Title: ATPase inhibitor, mitochondrial (Atp5if1) in Cricetulus griseus [G3H1Z3]

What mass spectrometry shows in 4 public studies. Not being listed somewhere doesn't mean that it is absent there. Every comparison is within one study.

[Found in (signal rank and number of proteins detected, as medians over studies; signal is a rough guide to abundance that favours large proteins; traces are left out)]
CHO-K1 cells; rank 1000 of 3700 (4 studies, 130 to 2100)
CHO-K1GS cells; rank 2200 of 4700 (1 study)

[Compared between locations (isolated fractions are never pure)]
Cricetulus griseus CHO-K1 cells; small extracellular vesicles vs soluble host cell protein, late death phase: quantified only in HCP late death (n=2)